**Proteins co-immunoprecipitated with ATPase-mutant Armitage from DTME-crosslinked Drosophila melanogaster ovaries**

Armitage (Armi) is an RNA helicase needed for piRNA production in the Drosophila germline. The KA mutant replaces a conserved lysine in the ATP-binding motif with alanine, which abolishes ATPase activity. Ovaries expressing tagged Armi KA were crosslinked with the cleavable crosslinker DTME before immunoprecipitation, and the pull-down was compared with a control pull-down from ovaries lacking tagged Armi.

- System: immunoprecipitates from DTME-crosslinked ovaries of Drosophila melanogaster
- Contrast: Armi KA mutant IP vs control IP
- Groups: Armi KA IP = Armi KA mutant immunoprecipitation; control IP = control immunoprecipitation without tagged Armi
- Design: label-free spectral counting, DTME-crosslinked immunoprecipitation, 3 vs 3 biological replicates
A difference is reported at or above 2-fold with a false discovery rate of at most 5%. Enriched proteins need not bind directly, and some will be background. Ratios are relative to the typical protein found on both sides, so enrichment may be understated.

Of 1431 proteins compared, 14 were enriched.

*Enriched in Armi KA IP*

| symbol | accession | protein | fold | consistent replicates |
| --- | --- | --- | --- | --- |
| armi | Q6J5K9 | Probable RNA helicase armi | 38× | 3/3 |
| clone 2.45 | M9ND57 | Large proline-rich protein BAG6 | 8.4× | 3/3 |
| shu | Q9W1I9 | Inactive peptidyl-prolyl cis-trans isomerase shutdown | 6.9× | 3/3 |
| otu | P10383 | Deubiquitinase otu | 6.7× | 3/3 |
| Ns3 | Q9W590 | Large subunit GTPase 1 homolog | 5× | 3/3 |
| PolA1 | P26019 | DNA polymerase alpha catalytic subunit | 4.2× | 3/3 |
| Nipped-A | Q8I8U7 | Transcription-associated protein 1 | 4× | 3/3 |
| Ufd4 | Q9VL06 | E3 ubiquitin-protein ligase Ufd4 | 2.7× | 3/3 |
| clu | A1ZAB5 | Protein clueless | 2.6× | 3/3 |
| aub | O76922 | Protein aubergine | 2.2× | 3/3 |

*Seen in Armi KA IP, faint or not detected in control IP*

| gene | accession | name | replicates detected |
| --- | --- | --- | --- |
| SoYb | Q9VL52 | Putative ATP-dependent RNA helicase SoYb | 3/3 |
| Gasz | Q7K5K0 | GH09064p | 3/3 |
| Dmel\CG8915 | Q9VX63 | FI18001p1 | 3/3 |
| Dmel\CG10803 | M9PDP5 | Uncharacterized protein, isoform E | 3/3 |

The piRNA factors Aubergine, SoYb, Gasz and Shutdown, an Hsp90 co-chaperone of the pathway, co-purify with the mutant bait. Several other enriched proteins, such as DNA polymerase alpha and Nipped-A, have no known piRNA role and may be nonspecific.